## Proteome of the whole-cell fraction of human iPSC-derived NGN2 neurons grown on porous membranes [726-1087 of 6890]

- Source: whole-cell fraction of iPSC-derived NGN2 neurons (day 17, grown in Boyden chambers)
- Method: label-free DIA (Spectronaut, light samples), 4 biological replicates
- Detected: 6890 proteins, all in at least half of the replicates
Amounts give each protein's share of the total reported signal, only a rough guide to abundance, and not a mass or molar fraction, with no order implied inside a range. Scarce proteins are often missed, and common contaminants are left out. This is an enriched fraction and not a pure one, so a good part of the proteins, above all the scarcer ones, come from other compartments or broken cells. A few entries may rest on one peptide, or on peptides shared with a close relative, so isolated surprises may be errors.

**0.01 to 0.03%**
- A8MUA0 (Putative UPF0607 protein ENSP00000381514)
- ABCE1 [P61221]
- ABHD12 [Q8N2K0]
- ABHD16A [O95870]
- ACP2 [P11117]
- ACSL3 [O95573]
- ACTBL2 [Q562R1]
- ACTL6B [O94805]
- ACTR3 [P61158]
- ADD2 [P35612]
- AGPAT1 [Q99943]
- AHSA1 [O95433]
- AIMP2 [Q13155]
- AK3 [Q9UIJ7]
- AKR1B1 [P15121]
- AKR1C1 [Q04828]
- ALDH2 [P05091]
- ALDH4A1 [P30038]
- ALDH5A1 [P51649]
- ALDH6A1 [Q02252]
- ALDH9A1 [P49189]
- ALYREF [Q86V81]
- ANK2 [Q01484]
- ANP32A [P39687]
- ANP32B [Q92688]
- AP1G1 [O43747]
- AP1M1 [Q9BXS5]
- APEH [P13798]
- APOE [P02649]
- APOO [Q9BUR5]
- ARCN1 [P48444]
- ARHGAP1 [Q07960]
- ARHGDIA [P52565]
- ARMCX1 [Q9P291]
- ARPC2 [O15144]
- ARSA [P15289]
- ARSB [P15848]
- ASAH1 [Q13510]
- ATAD3A [Q9NVI7]
- ATP1A1 [P05023]
- ATP5ME [P56385]
- ATP6V0D1 [P61421]
- ATP6V1H [Q9UI12]
- ATP9A [O75110]
- ATXN10 [Q9UBB4]
- ATXN2L [Q8WWM7]
- AUH [Q13825]
- BCAT1 [P54687]
- BSCL2 [Q96G97]
- BTF3L4 [Q96K17]
- BZW2 [Q9Y6E2]
- CAMK2B [Q13554]
- CAPRIN1 [Q14444]
- CCAR1 [Q8IX12]
- CCAR2 [Q8N163]
- CCDC6 [Q16204]
- CDC5L [Q99459]
- CDIPT [O14735]
- CELF2 [O95319]
- CISD1 [Q9NZ45]
- CISD2 [Q8N5K1]
- CKMT1A [P12532]
- CNBP [P62633]
- CNOT1 [A5YKK6]
- CNTFR [P26992]
- COPE [O14579]
- COPS4 [Q9BT78]
- COX20 [Q5RI15]
- COX5B [P10606]
- CPNE1 [Q99829]
- CPSF3 [Q9UKF6]
- CPSF6 [Q16630]
- CPVL [Q9H3G5]
- CTNND1 [O60716]
- CTPS1 [P17812]
- CTSB [P07858]
- CTSC [P53634]
- CYFIP2 [Q96F07]
- DAP3 [P51398]
- DCTN2 [Q13561]
- DCXR [Q7Z4W1]
- DDT [P30046]
- DHCR24 [Q15392]
- DHCR7 [Q9UBM7]
- DHX15 [O43143]
- DIABLO [Q9NR28]
- DLAT [P10515]
- DLD [P09622]
- DNMT1 [P26358]
- DRAP1 [Q14919]
- DSTN [P60981]
- DYNC1LI2 [O43237]
- DYNLL1 [P63167]
- EBP [Q15125]
- ECI1 [P42126]
- ECPAS [Q5VYK3]
- EDC4 [Q6P2E9]
- EDF1 [O60869]
- EIF2S1 [P05198]
- EIF3F [O00303]
- EIF4B [P23588]
- EIF4H [Q15056]
- EIF5 [P55010]
- EIF5B [O60841]
- ELAVL3 [Q14576]
- ELMOD2 [Q8IZ81]
- EMC1 [Q8N766]
- ENAH [Q8N8S7]
- EPB41L4A [Q9HCS5]
- EPHX1 [P07099]
- EPRS1 [P07814]
- ERLIN1 [O75477]
- ERLIN2 [O94905]
- ERO1A [Q96HE7]
- ESYT1 [Q9BSJ8]
- ETFB [P38117]
- FAHD2A [Q96GK7]
- FDPS [P14324]
- FEN1 [P39748]
- FKBP4 [Q02790]
- FKBP8 [Q14318]
- FLNC [Q14315]
- FUCA1 [P04066]
- G3BP1 [Q13283]
- G3BP2 [Q9UN86]
- GALNT17 [Q6IS24]
- GART [P22102]
- GCN1 [Q92616]
- GGH [Q92820]
- GLG1 [Q92896]
- GLRX3 [O76003]
- GLRX5 [Q86SX6]
- GMDS [O60547]
- GNAI3 [P08754]
- GOLIM4 [O00461]
- GPD2 [P43304]
- GPHN [Q9NQX3]
- GPM6A [P51674]
- GPM6B [Q13491]
- GPS1 [Q13098]
- GSR [P00390]
- H1-0 [P07305]
- H1-2 [P16403]
- HAGH [Q16775]
- HDAC2 [Q92769]
- HDLBP [Q00341]
- HSD17B12 [Q53GQ0]
- HSDL1 [Q3SXM5]
- HSPB1 [P04792]
- HTRA2 [O43464]
- HUWE1 [Q7Z6Z7]
- IER3IP1 [Q9Y5U9]
- IK [Q13123]
- IPO7 [O95373]
- IPO9 [Q96P70]
- IRGQ [Q8WZA9]
- KCTD12 [Q96CX2]
- KIDINS220 [Q9ULH0]
- KIF1A [Q12756]
- KIF21A [Q7Z4S6]
- KIF5B [P33176]
- KLC2 [Q9H0B6]
- KPNA2 [P52292]
- KPNA3 [O00505]
- LANCL2 [Q9NS86]
- LAP3 [P28838]
- LASP1 [Q14847]
- LBR [Q14739]
- LETM1 [O95202]
- LIN28A [Q9H9Z2]
- LMNA [P02545]
- LMNB1 [P20700]
- LONP1 [P36776]
- LRRC40 [Q9H9A6]
- LTA4H [P09960]
- LUC7L2 [Q9Y383]
- MACF1 [Q9UPN3]
- MAP6 [Q96JE9]
- MAPK15 [Q8TD08]
- MAPRE1 [Q15691]
- MAT2A [P31153]
- MCTS1 [Q9ULC4]
- MECP2 [P51608]
- MRPS26 [Q9BYN8]
- MRPS34 [P82930]
- MT-ATP6 [P00846]
- MT-ND1 [P03886]
- MTDH [Q86UE4]
- MYEF2 [Q9P2K5]
- MYH9 [P35579]
- NAMPT [P43490]
- NAPA [P54920]
- NARS1 [O43776]
- NCKAP1 [Q9Y2A7]
- NCLN [Q969V3]
- NDUFA10 [O95299]
- NDUFA12 [Q9UI09]
- NDUFS5 [O43920]
- NDUFS7 [O75251]
- NDUFS8 [O00217]
- NEDD8 [Q15843]
- NFASC [O94856]
- NIPSNAP2 [O75323]
- NLN [Q9BYT8]
- NOLC1 [Q14978]
- NSDHL [Q15738]
- NSFL1C [Q9UNZ2]
- NSMF [Q6X4W1]
- NSUN2 [Q08J23]
- NUDT16L1 [Q9BRJ7]
- NUP43 [Q8NFH3]
- NUTF2 [P61970]
- OPA1 [O60313]
- PAK1IP1 [Q9NWT1]
- PALS2 [Q9NZW5]
- PARK7 [Q99497]
- PARN [O95453]
- PCBP1 [Q15365]
- PCBP2 [Q15366]
- PCCA [P05165]
- PCYOX1 [Q9UHG3]
- PDCD6 [O75340]
- PDCD6IP [Q8WUM4]
- PDCL2 [Q8N4E4]
- PDXP [Q96GD0]
- PEPD [P12955]
- PFN2 [P35080]
- PGM1 [P36871]
- PGM2L1 [Q6PCE3]
- PGRMC1 [O00264]
- PITHD1 [Q9GZP4]
- PLPPR1 [Q8TBJ4]
- PMPCA [Q10713]
- PNPT1 [Q8TCS8]
- POR [P16435]
- PPAT [Q06203]
- PPIL1 [Q9Y3C6]
- PPIL3 [Q9H2H8]
- PPM1G [O15355]
- PPP2CA [P67775]
- PPP3CB [P16298]
- PPT2 [Q9UMR5]
- PRKACB [P22694]
- PRKACG [P22612]
- PRMT5 [O14744]
- PRXL2A [Q9BRX8]
- PSMA1 [P25786]
- PSMA4 [P25789]
- PSMB4 [P28070]
- PSMB5 [P28074]
- PSMC4 [P43686]
- PSMD13 [Q9UNM6]
- PSMD3 [O43242]
- PSMD5 [Q16401]
- PSMF1 [Q92530]
- PTBP1 [P26599]
- PYCR1 [P32322]
- PYCR2 [Q96C36]
- PYM1 [Q9BRP8]
- QPRT [Q15274]
- RAB18 [Q9NP72]
- RAB3A [P20336]
- RAB8B [Q92930]
- RABL6 [Q3YEC7]
- RAC3 [P60763]
- RAD23A [P54725]
- RARS1 [P54136]
- RBFOX2 [O43251]
- RBM14 [Q96PK6]
- RCC1 [P18754]
- RCC2 [Q9P258]
- RCN2 [Q14257]
- REEP2 [Q9BRK0]
- RPA2 [P15927]
- RPL39/RPL39P5 [P62891]
- RPLP2 [P05387]
- RPS12 [P25398]
- RPS20 [P60866]
- RPS26 [P62854]
- RRP12 [Q5JTH9]
- RTCA [O00442]
- SACM1L [Q9NTJ5]
- SALL3 [Q9BXA9]
- SAMTOR [Q1RMZ1]
- SAP18 [O00422]
- SAR1A [Q9NR31]
- SCAF8 [Q9UPN6]
- SCAMP5 [Q8TAC9]
- SCCPDH [Q8NBX0]
- SDHB [P21912]
- SEC11A [P67812]
- SEC22B [O75396]
- SEC23A [Q15436]
- SEC24C [P53992]
- SEPHS1 [P49903]
- SEPTIN9 [Q9UHD8]
- SF3A1 [Q15459]
- SLC25A12 [O75746]
- SNAP91 [O60641]
- SNAPC4 [Q5SXM2]
- SNRNP40 [Q96DI7]
- SOD2 [P04179]
- SPCS1 [Q9Y6A9]
- SRP9 [P49458]
- SRPRB [Q9Y5M8]
- SRRM2 [Q9UQ35]
- SRSF11 [Q05519]
- SRSF2 [Q01130]
- SRSF4 [Q08170]
- SRSF9 [Q13242]
- SSBP1 [Q04837]
- SSR1 [P43307]
- SSR4 [P51571]
- ST13 [P50502]
- STRBP [Q96SI9]
- STT3A [P46977]
- STUB1 [Q9UNE7]
- STX7 [O15400]
- SUB1 [P53999]
- SURF4 [O15260]
- SYN1 [P17600]
- TAGLN3 [Q9UI15]
- TALDO1 [P37837]
- TARDBP [Q13148]
- TCERG1 [O14776]
- TCOF1 [Q13428]
- TIMM22 [Q9Y584]
- TIMM23 [O14925]
- TIMM44 [O43615]
- TM9SF4 [Q92544]
- TMED2 [Q15363]
- TMED7 [Q9Y3B3]
- TMEM126A [Q9H061]
- TMEM33 [P57088]
- TMEM43 [Q9BTV4]
- TMX4 [Q9H1E5]
- TNKS1BP1 [Q9C0C2]
- TOMM40 [O96008]
- TOMM70 [O94826]
- TOP2B [Q02880]
- TP53I3 [Q53FA7]
- TPP1 [O14773]
- TSN [Q15631]
- TTL [Q8NG68]
- TTYH3 [Q9C0H2]
- TXNDC12 [O95881]
- TXNL1 [O43396]
- UBE2I [P63279]
- UPF1 [Q92900]
- UQCR10 [Q9UDW1]
- UQCRC1 [P31930]
- USO1 [O60763]
- USP7 [Q93009]
- VAPA [Q9P0L0]
- VAPB [O95292]
- VAT1L [Q9HCJ6]
- VKORC1L1 [Q8N0U8]
- VPS29 [Q9UBQ0]
- VPS4B [O75351]
- WARS1 [P23381]
- XPNPEP1 [Q9NQW7]
- YTHDF3 [Q7Z739]